# Schizosaccharomyces pombe SPBC1105.01, Uncharacterized protein C1105.01

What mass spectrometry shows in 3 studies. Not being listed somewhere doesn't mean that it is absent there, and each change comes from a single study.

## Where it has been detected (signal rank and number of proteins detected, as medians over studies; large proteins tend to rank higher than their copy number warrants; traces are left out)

- cultured cells; no. 1100 of 3000 (2 studies, 810 to 1500)

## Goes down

- fission yeast p41-nmt1:slp1 cells grown in EMM; thiamine (3 h, slp1 repression) vs no thiamine (3 h): 1.6× (n=4)
- fission yeast p41-nmt1:slp1 cells grown in EMM; thiamine (4 h, slp1 repression) vs 0 h: 3.6× (n=4)
- fission yeast p41-nmt1:slp1 cells grown in EMM; thiamine (5 h, slp1 repression) vs 0 h: 4.8× (n=4)
- fission yeast p41-nmt1:slp1 cells grown in EMM; thiamine (6 h, slp1 repression) vs 0 h: 4.2× (n=4)
- Schizosaccharomyces pombe whole-cell lysates; phosphate-free medium for 8 h vs before starvation: 1.8×
- Schizosaccharomyces pombe whole-cell lysates; phosphate-free medium for 12 h vs before starvation: 1.7×
- Schizosaccharomyces pombe whole-cell lysates; phosphate-free medium for 24 h vs before starvation: 1.5×